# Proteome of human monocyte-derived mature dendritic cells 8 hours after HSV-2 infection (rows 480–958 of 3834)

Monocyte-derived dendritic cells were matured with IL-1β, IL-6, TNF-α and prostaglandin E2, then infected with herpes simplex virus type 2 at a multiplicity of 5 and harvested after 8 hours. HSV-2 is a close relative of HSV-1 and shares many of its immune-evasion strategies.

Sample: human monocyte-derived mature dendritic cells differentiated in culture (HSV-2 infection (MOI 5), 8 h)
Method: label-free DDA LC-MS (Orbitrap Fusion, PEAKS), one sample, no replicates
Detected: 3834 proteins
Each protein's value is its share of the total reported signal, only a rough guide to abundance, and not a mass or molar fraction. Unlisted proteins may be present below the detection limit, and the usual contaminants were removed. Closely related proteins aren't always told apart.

PGM2 Phosphopentomutase  0.037%
UQCRH Cytochrome b-c1 complex subunit 6, mitochondrial  0.037%
COPG1 Coatomer subunit gamma-1  0.037%
SEC24D Protein transport protein Sec24D  0.036%
RPS5 40S ribosomal protein S5  0.036%
RPS4X Small ribosomal subunit protein eS4, X isoform  0.036%
ATP5F1C ATP synthase F(1) complex subunit gamma, mitochondrial  0.036%
CDA Cytidine deaminase  0.036%
RPS11 Small ribosomal subunit protein uS17  0.036%
ARF4 ADP-ribosylation factor 4  0.036%
TAPBP Tapasin  0.036%
LGALS9 Galectin-9  0.036%
VPS29 Vacuolar protein sorting-associated protein 29  0.036%
LPXN Leupaxin  0.035%
PHPT1 14 kDa phosphohistidine phosphatase  0.035%
HADHB Trifunctional enzyme subunit beta, mitochondrial  0.035%
DDT D-dopachrome decarboxylase  0.035%
PDCD6IP Programmed cell death 6-interacting protein  0.035%
PLXNB2 Plexin-B2  0.035%
H6PD GDH/6PGL endoplasmic bifunctional protein  0.035%
HNRNPDL Heterogeneous nuclear ribonucleoprotein D-like  0.035%
RPN2 Dolichyl-diphosphooligosaccharide--protein glycosyltransferase subunit 2  0.035%
SNRPD3 Small nuclear ribonucleoprotein Sm D3  0.035%
SYNGR2 Synaptogyrin-2  0.035%
LRRFIP1 Leucine-rich repeat flightless-interacting protein 1  0.035%
LRRC59 Leucine-rich repeat-containing protein 59  0.035%
RPS13 Small ribosomal subunit protein uS15  0.035%
COX7A2 Cytochrome c oxidase subunit 7A2, mitochondrial  0.034%
SERPINB6 Serpin B6  0.034%
IL1RN Interleukin-1 receptor antagonist protein  0.034%
KHSRP Far upstream element-binding protein 2  0.034%
XRCC6 X-ray repair cross-complementing protein 6  0.034%
RAB14 Ras-related protein Rab-14  0.034%
REEP5 Receptor expression-enhancing protein 5  0.034%
GALM Galactose mutarotase  0.034%
TAP1 Antigen peptide transporter 1  0.034%
FUBP3 Far upstream element-binding protein 3  0.034%
ATP5F1D ATP synthase F(1) complex subunit delta, mitochondrial  0.034%
EFHD2 EF-hand domain-containing protein D2  0.034%
CCT4 T-complex protein 1 subunit delta  0.033%
HSPH1 Heat shock protein 105 kDa  0.033%
NARS1 Asparagine--tRNA ligase, cytoplasmic  0.033%
FUS RNA-binding protein FUS  0.033%
SRSF7 Serine/arginine-rich-splicing factor 7  0.033%
RPL11 Large ribosomal subunit protein uL5  0.033%
PRMT1 Protein arginine N-methyltransferase 1  0.033%
COPB1 Coatomer subunit beta  0.033%
HNRNPL Heterogeneous nuclear ribonucleoprotein L  0.033%
METTL7A Methyltransferase-like protein 7A  0.032%
PRCP Lysosomal Pro-X carboxypeptidase  0.032%
PAK2 Serine/threonine-protein kinase PAK 2  0.032%
NFKB2 Nuclear factor NF-kappa-B p100 subunit  0.032%
AP1B1 AP-1 complex subunit beta-1  0.032%
SSB Lupus La protein  0.032%
RPS24 Small ribosomal subunit protein eS24  0.032%
RPL15 Ribosomal protein L15  0.032%
CNPY3 Protein canopy homolog 3  0.032%
MAPK1 Mitogen-activated protein kinase 1  0.032%
NEC2 Nuclear egress protein 2 from Human herpesvirus 1  0.032%
PSMB2 Proteasome subunit beta type-2  0.032%
SDHA Succinate dehydrogenase [ubiquinone] flavoprotein subunit mitochondrial  0.032%
GSPT1 Eukaryotic peptide chain release factor GTP-binding subunit ERF3A  0.032%
DHX9 ATP-dependent RNA helicase A  0.032%
SRI Sorcin  0.032%
ETHE1 Persulfide dioxygenase ETHE1, mitochondrial  0.032%
REL Proto-oncogene c-Rel  0.032%
PPP1CB Serine/threonine-protein phosphatase PP1-beta catalytic subunit  0.031%
RPS9 40S ribosomal protein S9  0.031%
EIF4E Eukaryotic translation initiation factor 4E  0.031%
SRSF2 Serine/arginine-rich-splicing factor 2  0.031%
SLC25A6 ADP/ATP translocase 3  0.031%
DYNC1I2 Cytoplasmic dynein 1 intermediate chain 2  0.031%
MYO1G Unconventional myosin-Ig  0.031%
PTPRC Receptor-type tyrosine-protein phosphatase C  0.031%
ATP5ME ATP synthase F(0) complex subunit e, mitochondrial  0.031%
HNRNPR Heterogeneous nuclear ribonucleoprotein R  0.031%
PSMB3 Proteasome subunit beta type-3  0.031%
RANBP1 Ran-specific GTPase-activating protein  0.031%
DHRS7 Dehydrogenase/reductase SDR family member 7  0.031%
VPS26A Vacuolar protein sorting-associated protein 26A  0.03%
ARRB1 Beta-arrestin-1  0.03%
TMED10 Transmembrane emp24 domain-containing protein 10  0.03%
TFRC Transferrin receptor protein 1  0.03%
ATRX Transcriptional regulator ATRX  0.03%
CTSB Cathepsin B  0.03%
PAFAH1B2 Platelet-activating factor acetylhydrolase IB subunit alpha2  0.03%
GNA13 Guanine nucleotide-binding protein subunit alpha-13  0.03%
ERO1A ERO1-like protein alpha  0.03%
ATG3 Ubiquitin-like-conjugating enzyme ATG3  0.03%
EPRS1 Bifunctional glutamate/proline--tRNA ligase  0.03%
ME2 NAD-dependent malic enzyme, mitochondrial  0.03%
HLA-DMB HLA class II histocompatibility antigen, DM beta chain  0.03%
COX5A Cytochrome c oxidase subunit 5A mitochondrial  0.029%
RPL38 Large ribosomal subunit protein eL38  0.029%
VAPA Vesicle-associated membrane protein-associated protein A  0.029%
KARS1 Lysine--tRNA ligase  0.029%
ACTBL2 Beta-actin-like protein 2  0.029%
WASHC5 WASH complex subunit 5  0.029%
PA2G4 Proliferation-associated protein 2G4  0.029%
RAB2A Ras-related protein Rab-2A  0.029%
RPL10 Large ribosomal subunit protein uL16  0.029%
HNRNPH2 Heterogeneous nuclear ribonucleoprotein H2  0.029%
USO1 General vesicular transport factor p115  0.029%
NPEPPS Puromycin-sensitive aminopeptidase  0.029%
SSR1 Translocon-associated protein subunit alpha  0.029%
ADH5 Alcohol dehydrogenase class-3  0.029%
GNG5 Guanine nucleotide-binding protein G(I)/G(S)/G(O) subunit gamma-5  0.028%
ERH Enhancer of rudimentary homolog  0.028%
SEC22B Vesicle-trafficking protein SEC22b  0.028%
PCMT1 Protein-L-isoaspartate O-methyltransferase  0.028%
DDB1 DNA damage-binding protein 1  0.028%
RASSF2 Ras association domain-containing protein 2  0.028%
FKBP2 Peptidyl-prolyl cis-trans isomerase FKBP2  0.028%
ATP6V1E1 V-type proton ATPase subunit E 1  0.028%
XPO1 Exportin-1  0.028%
SPTLC1 Serine palmitoyltransferase 1  0.028%
HMGCS1 Hydroxymethylglutaryl-CoA synthase, cytoplasmic  0.028%
PIP4K2C Phosphatidylinositol 5-phosphate 4-kinase type-2 gamma  0.028%
DCTN2 Dynactin subunit 2  0.028%
SCP2 Sterol carrier protein 2  0.028%
STAT5A Signal transducer and activator of transcription 5A  0.028%
HMGA1 High mobility group protein HMG-I/HMG-Y  0.028%
GFPT1 Glutamine--fructose-6-phosphate aminotransferase [isomerizing] 1  0.028%
PSMD1 26S proteasome non-ATPase regulatory subunit 1  0.028%
WIPF1 WAS/WASL-interacting protein family member 1  0.028%
MAT2A S-adenosylmethionine synthase isoform type-2  0.028%
RPLP0 Large ribosomal subunit protein uL10  0.027%
ATP5MG ATP synthase F(0) complex subunit g, mitochondrial  0.027%
TBCA Tubulin-specific chaperone A  0.027%
STRAP Serine-threonine kinase receptor-associated protein  0.027%
CYRIA CYFIP-related Rac1 interactor A  0.027%
DIAPH1 Protein diaphanous homolog 1  0.027%
LPCAT2 Lysophosphatidylcholine acyltransferase 2  0.027%
TRIM28 Transcription intermediary factor 1-beta  0.027%
ALYREF THO complex subunit 4  0.027%
PPP1R7 Protein phosphatase 1 regulatory subunit 7  0.027%
RPL29 Large ribosomal subunit protein eL29  0.027%
SYNCRIP Heterogeneous nuclear ribonucleoprotein Q  0.027%
STX7 Syntaxin-7  0.027%
RAB10 Ras-related protein Rab-10  0.027%
MYO1F Unconventional myosin-If  0.027%
CAPN2 Calpain-2 catalytic subunit  0.027%
SNRPD2 Small nuclear ribonucleoprotein Sm D2  0.027%
PLEC Plectin  0.027%
ELOC Elongin-C  0.026%
DARS1 Aspartate--tRNA ligase, cytoplasmic  0.026%
PPP1R18 Phostensin  0.026%
TARDBP TAR DNA-binding protein 43  0.026%
RPS17 Small ribosomal subunit protein eS17  0.026%
RAB1B Ras-related protein Rab-1B  0.026%
CYBB NADPH oxidase 2  0.026%
PIK3R4 Phosphoinositide 3-kinase regulatory subunit 4  0.026%
RPS29 Small ribosomal subunit protein uS14  0.026%
IRF4 Interferon regulatory factor 4  0.026%
PTPRE Receptor-type tyrosine-protein phosphatase epsilon  0.026%
RPS10 Small ribosomal subunit protein eS10  0.026%
BAX Apoptosis regulator BAX  0.026%
EIF3I Eukaryotic translation initiation factor 3 subunit I  0.026%
DDX17 Probable ATP-dependent RNA helicase DDX17  0.026%
ARCN1 Archain 1 isoform CRA_a  0.026%
CD86 T-lymphocyte activation antigen CD86  0.026%
SEPTIN9 Septin-9  0.026%
RPL30 60S ribosomal protein L30  0.026%
NIBAN2 Protein Niban 2  0.026%
CAND1 Cullin-associated NEDD8-dissociated protein 1  0.026%
LYPLA1 Acyl-protein thioesterase 1  0.026%
RPL14 60S ribosomal protein L14  0.026%
RPL18A 60S ribosomal protein L18a  0.026%
HSD17B10 3-hydroxyacyl-CoA dehydrogenase type-2  0.025%
TMPO Lamina-associated polypeptide 2, isoforms beta/gamma  0.025%
SIRPA Tyrosine-protein phosphatase non-receptor type substrate 1  0.025%
MAN2B1 Lysosomal alpha-mannosidase  0.025%
GCA Grancalcin  0.025%
AIFM1 Apoptosis-inducing factor 1, mitochondrial  0.025%
RAB8A Ras-related protein Rab-8A  0.025%
NSF Vesicle-fusing ATPase  0.025%
FERMT1 Fermitin family homolog 1  0.025%
SUGT1 Protein SGT1 homolog  0.025%
PDHB Pyruvate dehydrogenase E1 component subunit beta, mitochondrial  0.025%
ATP2A2 Sarcoplasmic/endoplasmic reticulum calcium ATPase 2  0.025%
EIF2S1 Eukaryotic translation initiation factor 2 subunit 1  0.025%
HINT1 Adenosine 5'-monophosphoramidase HINT1  0.025%
APEH Acylamino-acid-releasing enzyme  0.025%
TMEM43 Transmembrane protein 43  0.025%
LMAN1 Protein ERGIC-53  0.025%
ATP5MK ATP synthase F(0) complex subunit k, mitochondrial  0.025%
AIP AH receptor-interacting protein  0.025%
EIF4G1 Eukaryotic translation initiation factor 4 gamma 1  0.025%
DNM2 Dynamin-2  0.025%
AP1M1 AP-1 complex subunit mu-1  0.025%
H1-5 Histone H1.5  0.025%
TBCB Tubulin-folding cofactor B  0.025%
PITPNB Phosphatidylinositol transfer protein beta isoform  0.025%
NCF2 Neutrophil cytosol factor 2  0.025%
UL37 Inner tegument protein from Human herpesvirus 1  0.025%
F11R Junctional adhesion molecule A  0.025%
ADK Adenosine kinase  0.024%
CA2 Carbonic anhydrase 2  0.024%
IMPA1 Inositol monophosphatase 1  0.024%
TMX1 Thioredoxin-related transmembrane protein 1  0.024%
RPS14 Small ribosomal subunit protein uS11  0.024%
ALDH9A1 4-trimethylaminobutyraldehyde dehydrogenase  0.024%
SARS1 Serine--tRNA ligase, cytoplasmic  0.024%
SERBP1 SERPINE1 mRNA-binding protein 1  0.024%
EIF6 Eukaryotic translation initiation factor 6  0.024%
SPCS1 Signal peptidase complex subunit 1  0.024%
DLST Dihydrolipoyllysine-residue succinyltransferase component of 2-oxoglutarate dehydrogenase complex, mitochondrial  0.024%
CLINT1 Clathrin interactor 1  0.024%
ACOT9 Acyl-coenzyme A thioesterase 9, mitochondrial  0.024%
GPS1 COP9 signalosome complex subunit 1  0.024%
RPL19 Ribosomal protein L19  0.024%
RPS16 Small ribosomal subunit protein uS9  0.024%
MAT2B Methionine adenosyltransferase 2 subunit beta  0.023%
ACSL4 Long-chain-fatty-acid--CoA ligase 4  0.023%
HPRT1 Hypoxanthine-guanine phosphoribosyltransferase  0.023%
RPS26 Small ribosomal subunit protein eS26  0.023%
CLTA Clathrin light chain A  0.023%
IRF5 Interferon regulatory factor 5  0.023%
PPP2CA Serine/threonine-protein phosphatase 2A catalytic subunit alpha isoform  0.023%
SLC25A24 Mitochondrial adenyl nucleotide antiporter SLC25A24  0.023%
RAB21 Ras-related protein Rab-21  0.023%
PACSIN2 Protein kinase C and casein kinase substrate in neurons protein 2  0.023%
MTDH Protein LYRIC  0.023%
MOB1A MOB kinase activator 1A  0.023%
PI4K2A Phosphatidylinositol 4-kinase type 2-alpha  0.023%
PRKAR1A cAMP-dependent protein kinase type I-alpha regulatory subunit  0.023%
PREP Prolyl endopeptidase  0.023%
H2AZ1 Histone H2A.Z  0.023%
RALY RNA-binding protein Raly  0.023%
NOP56 Nucleolar protein 56  0.023%
CKAP4 Cytoskeleton-associated protein 4  0.023%
UQCRB Cytochrome b-c1 complex subunit 7  0.022%
AP2A1 AP-2 complex subunit alpha-1  0.022%
PLP2 Proteolipid protein 2  0.022%
CMPK1 UMP-CMP kinase  0.022%
OGDH 2-oxoglutarate dehydrogenase complex component E1  0.022%
PSMC3 26S protease regulatory subunit 6A  0.022%
LAMTOR3 Ragulator complex protein LAMTOR3  0.022%
ACP1 Low molecular weight phosphotyrosine protein phosphatase  0.022%
GRHPR Glyoxylate reductase/hydroxypyruvate reductase  0.022%
PSMC6 26S protease regulatory subunit 10B  0.022%
SLC27A3 Long-chain fatty acid transport protein 3  0.022%
DNAJB11 DnaJ homolog subfamily B member 11  0.022%
RPL32 60S ribosomal protein L32  0.022%
RPL24 60S ribosomal protein L24  0.022%
GNAI3 Guanine nucleotide-binding protein G(i) subunit alpha-3  0.022%
DOCK10 Dedicator of cytokinesis protein 10  0.022%
RAB3GAP1 Rab3 GTPase-activating protein catalytic subunit  0.022%
TRA2B Transformer-2 protein homolog beta  0.022%
PFAS Phosphoribosylformylglycinamidine synthase  0.022%
SGPL1 Sphingosine-1-phosphate lyase 1  0.022%
SKP1 S-phase kinase-associated protein 1  0.021%
LAMTOR1 Ragulator complex protein LAMTOR1  0.021%
CYFIP1 Cytoplasmic FMR1-interacting protein 1  0.021%
RAB5A Ras-related protein Rab-5A  0.021%
DDX39B Spliceosome RNA helicase DDX39B  0.021%
MBOAT7 Membrane-bound acylglycerophosphatidylinositol O-acyltransferase MBOAT7  0.021%
UL2 Uracil-DNA glycosylase from Human herpesvirus 1  0.021%
PSMD3 26S proteasome non-ATPase regulatory subunit 3  0.021%
KIF5B Kinesin-1 heavy chain  0.021%
AIMP1 Aminoacyl tRNA synthase complex-interacting multifunctional protein 1  0.021%
GCN1 Stalled ribosome sensor GCN1  0.021%
ASCC3 Activating signal cointegrator 1 complex subunit 3  0.021%
CPVL Probable serine carboxypeptidase CPVL  0.021%
PTGS1 Prostaglandin G/H synthase 1  0.021%
HM13 Signal peptide peptidase  0.021%
MVD Diphosphomevalonate decarboxylase  0.021%
DYNLRB1 Dynein light chain roadblock-type 1  0.021%
PSMD13 26S proteasome non-ATPase regulatory subunit 13  0.021%
GLO1 Lactoylglutathione lyase  0.021%
PLBD1 Phospholipase B-like 1  0.021%
CRABP2 Cellular retinoic acid-binding protein 2  0.021%
NME1 Nucleoside diphosphate kinase A  0.021%
DECR1 2,4-dienoyl-CoA reductase [(3E)-enoyl-CoA-producing], mitochondrial  0.021%
GOT1 Aspartate aminotransferase, cytoplasmic  0.021%
ATP5PF ATP synthase peripheral stalk subunit F6, mitochondrial  0.021%
RPS15A Small ribosomal subunit protein uS8  0.021%
NDUFA10 NADH dehydrogenase [ubiquinone] 1 alpha subcomplex subunit 10 mitochondrial  0.021%
ATP5J2-PTCD1 ATP5J2-PTCD1 readthrough  0.021%
ITGB2 Integrin beta-2  0.021%
PRPF19 Pre-mRNA-processing factor 19  0.021%
HSD17B12 Very-long-chain 3-oxoacyl-CoA reductase  0.021%
SEPTIN6 Septin-6  0.021%
RBM8A RNA-binding protein 8A  0.021%
ATP6V1H V-type proton ATPase subunit H  0.021%
IST1 IST1 homolog  0.021%
UL26 Capsid scaffolding protein from Human herpesvirus 1  0.021%
ABI1 Abl interactor 1  0.02%
ATIC Bifunctional purine biosynthesis protein ATIC  0.02%
ETFB Electron transfer flavoprotein subunit beta  0.02%
TXN2 Thioredoxin, mitochondrial  0.02%
SWAP70 Switch-associated protein 70  0.02%
TPP2 Tripeptidyl-peptidase 2  0.02%
GMFG Glia maturation factor gamma  0.02%
MATR3 Matrin-3  0.02%
SLC16A3 Monocarboxylate transporter 4  0.02%
SUCLG1 Succinate--CoA ligase [ADP/GDP-forming] subunit alpha, mitochondrial  0.02%
SNRPC U1 small nuclear ribonucleoprotein C  0.02%
MGST1 Microsomal glutathione S-transferase 1  0.02%
MARCKSL1 MARCKS-related protein  0.02%
EIF3A Eukaryotic translation initiation factor 3 subunit A  0.02%
NDRG1 Protein NDRG1  0.02%
SNRPB Small nuclear ribonucleoprotein-associated proteins B and B'  0.02%
EIF2B1 Translation initiation factor eIF2B subunit alpha  0.02%
CBR1 Carbonyl reductase [NADPH] 1  0.02%
DNAJA1 DnaJ homolog subfamily A member 1  0.02%
STUB1 E3 ubiquitin-protein ligase CHIP  0.02%
SCCPDH Saccharopine dehydrogenase-like oxidoreductase  0.02%
RPL35 Large ribosomal subunit protein uL29  0.02%
RSU1 Ras suppressor protein 1  0.02%
YARS1 Tyrosine--tRNA ligase, cytoplasmic  0.02%
H3BN98 40S ribosomal protein S15a  0.02%
ALOX15B Polyunsaturated fatty acid lipoxygenase ALOX15B  0.02%
EVI2B Protein EVI2B  0.02%
IMPDH1 Inosine-5'-monophosphate dehydrogenase  0.02%
SEC13 Protein SEC13 homolog  0.02%
RPL36 Large ribosomal subunit protein eL36  0.02%
SPCS2 Signal peptidase complex subunit 2  0.02%
GNB4 Guanine nucleotide-binding protein subunit beta-4  0.019%
GLRX Glutaredoxin-1  0.019%
U2AF2 Splicing factor U2AF 65 kDa subunit  0.019%
BTF3 Transcription factor BTF3  0.019%
RPL27 Large ribosomal subunit protein eL27  0.019%
NCEH1 Neutral cholesterol ester hydrolase 1  0.019%
CDV3 Protein CDV3 homolog  0.019%
AKR7A2 Aflatoxin B1 aldehyde reductase member 2  0.019%
AGFG2 Arf-GAP domain and FG repeat-containing protein 2  0.019%
SERPINB8 Serpin B8  0.019%
PSMB9 Proteasome subunit beta type-9  0.019%
ARF5 ADP-ribosylation factor 5  0.019%
LYPLA2 Acyl-protein thioesterase 2  0.019%
EML4 Echinoderm microtubule-associated protein-like 4  0.019%
ELAVL1 ELAV-like protein 1  0.019%
TBXAS1 Thromboxane-A synthase  0.019%
AGPS Alkyldihydroxyacetonephosphate synthase, peroxisomal  0.019%
ERAP1 Endoplasmic reticulum aminopeptidase 1  0.019%
PDHA1 Pyruvate dehydrogenase E1 component subunit alpha, somatic form, mitochondrial  0.019%
TSN Translin  0.019%
CELF2 CUGBP Elav-like family member 2  0.019%
EPB41L2 Band 4.1-like protein 2  0.019%
RAB6A Ras-related protein Rab-6A  0.019%
PHB2 Prohibitin-2  0.019%
SEPT11 Septin 11 isoform CRA_b  0.019%
GYG1 Glycogenin-1  0.019%
GFM1 Elongation factor G, mitochondrial  0.019%
CSK Tyrosine-protein kinase CSK  0.019%
PRKCD Protein kinase C delta type  0.019%
ACAT1 Acetyl-CoA acetyltransferase, mitochondrial  0.019%
AP2B1 AP-2 complex subunit beta  0.019%
FUBP1 Far upstream element-binding protein 1  0.019%
ATP6V0D1 V-type proton ATPase subunit d 1  0.019%
TMED9 Transmembrane emp24 domain-containing protein 9  0.019%
ABHD10 Palmitoyl-protein thioesterase ABHD10, mitochondrial  0.019%
PSMC5 26S proteasome regulatory subunit 8  0.019%
SNX2 Sorting nexin-2  0.019%
RO60 RNA-binding protein RO60  0.018%
PITPNA Phosphatidylinositol transfer protein alpha isoform  0.018%
MCP Major capsid protein from Human herpesvirus 1  0.018%
SPCS3 Signal peptidase complex subunit 3  0.018%
DDX6 Probable ATP-dependent RNA helicase DDX6  0.018%
SNRPD1 Small nuclear ribonucleoprotein Sm D1  0.018%
MICAL1 [F-actin]-monooxygenase MICAL1  0.018%
SNRPF Small nuclear ribonucleoprotein F  0.018%
NUDC Nuclear migration protein nudC  0.018%
ACSL1 Long-chain-fatty-acid--CoA ligase 1  0.018%
HARS1 Histidine--tRNA ligase, cytoplasmic  0.018%
CPT1A Carnitine O-palmitoyltransferase 1, liver isoform  0.018%
RAB5B Ras-related protein Rab-5B  0.018%
XPNPEP1 Xaa-Pro aminopeptidase 1  0.018%
HNRNPH3 Heterogeneous nuclear ribonucleoprotein H3  0.018%
ESYT1 Extended synaptotagmin-1  0.018%
AKR1B1 Aldo-keto reductase family 1 member B1  0.018%
EPS15 Epidermal growth factor receptor substrate 15  0.018%
DYNLL1 Dynein light chain 1, cytoplasmic  0.018%
IDH3A Isocitrate dehydrogenase [NAD] subunit alpha, mitochondrial  0.018%
PSMB10 Proteasome subunit beta type-10  0.018%
VARS Valine--tRNA ligase  0.018%
CPPED1 Serine/threonine-protein phosphatase CPPED1  0.018%
GGCT Gamma-glutamylcyclotransferase  0.018%
ATP1B3 Sodium/potassium-transporting ATPase subunit beta-3  0.018%
NNT NAD(P) transhydrogenase, mitochondrial  0.018%
NT5C2 Cytosolic purine 5'-nucleotidase  0.018%
RCC2 Protein RCC2  0.018%
SH3BP1 SH3 domain-binding protein 1  0.018%
ACTN1 Alpha-actinin-1  0.018%
EIF3E Eukaryotic translation initiation factor 3 subunit E  0.018%
PSMC2 26S proteasome regulatory subunit 7  0.018%
TBC1D13 TBC1 domain family member 13  0.018%
GABARAPL2 Gamma-aminobutyric acid receptor-associated protein-like 2  0.017%
EML2 Echinoderm microtubule-associated protein-like 2  0.017%
UGGT1 UDP-glucose:glycoprotein glucosyltransferase 1  0.017%
CRKL Crk-like protein  0.017%
SRP14 Signal recognition particle 14 kDa protein  0.017%
TXNDC5 Thioredoxin domain-containing protein 5  0.017%
PSMD9 26S proteasome non-ATPase regulatory subunit 9  0.017%
CASP3 Caspase-3  0.017%
DAZAP1 DAZ-associated protein 1  0.017%
RTCB RNA-splicing ligase RtcB homolog  0.017%
EIF3D Eukaryotic translation initiation factor 3 subunit D  0.017%
ITGB1 Integrin beta-1  0.017%
AIMP2 Aminoacyl tRNA synthase complex-interacting multifunctional protein 2  0.017%
RRBP1 Ribosome-binding protein 1  0.017%
NUDT5 ADP-sugar pyrophosphatase  0.017%
TMOD3 Tropomodulin-3  0.017%
RPL21 Large ribosomal subunit protein eL21  0.017%
EIF3J Eukaryotic translation initiation factor 3 subunit J  0.017%
SASH3 SAM and SH3 domain-containing protein 3  0.017%
PSMD2 26S proteasome non-ATPase regulatory subunit 2  0.017%
RPS19 Small ribosomal subunit protein eS19  0.017%
SOAT1 Sterol O-acyltransferase 1  0.017%
VAV2 Guanine nucleotide exchange factor VAV2  0.017%
CTSC Dipeptidyl peptidase 1  0.017%
AHSA1 Activator of 90 kDa heat shock protein ATPase homolog 1  0.017%
DPP3 Dipeptidyl peptidase 3  0.017%
SPG21 Maspardin  0.017%
RCSD1 CapZ-interacting protein  0.017%
ALG2 Alpha-1,3/1,6-mannosyltransferase ALG2  0.017%
PPA2 Inorganic pyrophosphatase 2, mitochondrial  0.017%
TIGAR Fructose-2,6-bisphosphatase TIGAR  0.017%
SEC11A Signal peptidase complex catalytic subunit SEC11  0.017%
OXSR1 Serine/threonine-protein kinase OSR1  0.017%
DDX1 ATP-dependent RNA helicase DDX1  0.017%
PIP4K2A Phosphatidylinositol 5-phosphate 4-kinase type-2 alpha  0.017%
LAMTOR5 Ragulator complex protein LAMTOR5  0.017%
SNX5 Sorting nexin-5  0.017%
TXNL1 Thioredoxin-like protein 1  0.017%
CYCS Cytochrome c  0.017%
RBM14 RNA-binding protein 14  0.017%
PSMD12 26S proteasome non-ATPase regulatory subunit 12  0.017%
RPL35A Large ribosomal subunit protein eL33  0.017%
CSNK2B Casein kinase II subunit beta  0.017%
FABP3 Fatty acid-binding protein heart  0.017%
PSMD6 26S proteasome non-ATPase regulatory subunit 6  0.016%
RBBP4 Histone-binding protein RBBP4  0.016%
CBX3 Chromobox protein homolog 3  0.016%
FKBP4 Peptidyl-prolyl cis-trans isomerase FKBP4  0.016%
SLC25A11 Mitochondrial 2-oxoglutarate/malate carrier protein  0.016%
GRSF1 G-rich sequence factor 1  0.016%
GRB2 Growth factor receptor-bound protein 2  0.016%
TRPV2 Transient receptor potential cation channel subfamily V member 2  0.016%
NSFL1C NSFL1 cofactor p47  0.016%
HPCAL1 Hippocalcin-like protein 1  0.016%
PTPA Serine/threonine-protein phosphatase 2A activator  0.016%
TMED2 Transmembrane emp24 domain-containing protein 2  0.016%
SCFD1 Sec1 family domain-containing protein 1  0.016%
RAP1A Ras-related protein Rap-1A  0.016%
HLA-DMA HLA class II histocompatibility antigen, DM alpha chain  0.016%
CUTA Protein CutA  0.016%
EIF3F Eukaryotic translation initiation factor 3 subunit F  0.016%
GLA Alpha-galactosidase A  0.016%
NCKAP1L Nck-associated protein 1-like  0.016%
SHTN1 Shootin-1  0.016%
BZW1 eIF5-mimic protein 2  0.016%
SNRNP70 U1 small nuclear ribonucleoprotein 70 kDa  0.016%
EHD1 EH domain-containing protein 1  0.016%
EIF3B Eukaryotic translation initiation factor 3 subunit B  0.016%
SEC23A Protein transport protein Sec23A  0.016%
SLC25A1 Tricarboxylate transport protein, mitochondrial  0.016%
TRAFD1 TRAF-type zinc finger domain-containing protein 1  0.016%
FKBP3 Peptidyl-prolyl cis-trans isomerase FKBP3  0.016%
LOC102724023 Uncharacterized protein  0.016%
THRAP3 Thyroid hormone receptor-associated protein 3  0.016%
SLC25A20 Mitochondrial carnitine/acylcarnitine carrier protein  0.016%
TNPO1 Transportin-1  0.016%
SRP9 Signal recognition particle 9 kDa protein  0.016%
EIF3L Eukaryotic translation initiation factor 3 subunit L  0.016%
UL47 Tegument protein UL47 from Human herpesvirus 1  0.016%
IMPDH2 Inosine-5'-monophosphate dehydrogenase 2  0.016%
DDHD2 Triacylglycerol hydrolase DDHD2  0.016%
SERPINB2 Plasminogen activator inhibitor 2  0.016%
DHX15 ATP-dependent RNA helicase DHX15  0.016%
AP2M1 AP-2 complex subunit mu  0.016%
SF3B2 Splicing factor 3B subunit 2  0.016%
GBE1 1 4-alpha-glucan-branching enzyme  0.016%
AGFG1 Arf-GAP domain and FG repeat-containing protein 1  0.016%
CASP7 Caspase-7  0.016%
RPS27 Small ribosomal subunit protein eS27  0.016%
NIT2 Omega-amidase NIT2  0.016%
ETF1 Eukaryotic peptide chain release factor subunit 1  0.016%